**Polar metabolites in raw Gala apple flesh (Malus domestica) by HILIC LC-MS, negative mode**

Gala apples from grocery stores were washed and cored, cut up, freeze-dried and powdered before analysis of small polar molecules. Apple belongs to the rose family, which moves sugar through the plant as the sugar alcohol sorbitol. This method detects organic acids and sugars well, and how strongly a compound ionizes affects its rank.

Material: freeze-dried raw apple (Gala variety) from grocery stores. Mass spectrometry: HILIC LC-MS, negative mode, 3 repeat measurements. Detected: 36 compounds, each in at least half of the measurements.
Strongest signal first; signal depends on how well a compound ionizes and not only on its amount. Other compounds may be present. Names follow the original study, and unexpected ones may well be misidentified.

* Malic acid
* Fructose
* Mannitol or Sorbitol
* Sucrose
* Glucose
* Citramalic acid
* Quinic acid
* Xylose
* Threonic acid
* Erythronic acid (tentative)
* Pentonic acid (tentative)
* Ribonic acid
* Sedoheptulose
* myo-Inositol
* Arabonic acid or Xylonic acid
* Lyxonic acid
* Shikimic acid
* Erythritol
* Arabitol or Xylitol
* Gulonic acid (tentative)
* Glucoheptose
* 3-Hydroxy-3-methylglutaric acid
* Glycerophosphoglycerol
* Ribose
* Methylsuccinic acid
* 3-Deoxy-D-manno-octulosonic acid
* 2,3-Dihydroxy-2-methylbutyric acid
* Glycerophosphoinositol (tentative)
* 2,4-Dihydroxybutyric acid
* Ribitol
* Glucose 6-phosphate
* Orotic acid
* Ribulose or Xylulose
* UDP-glucose
* Galactose 1-phosphate
* UDP-galactose

Malic acid, the main acid of apple, leads the list, and fructose ranks high, matching the fruit's sweetness. The mannitol-or-sorbitol peak is almost certainly mostly sorbitol, given the family. Citramalic and quinic acids are both known constituents of apple.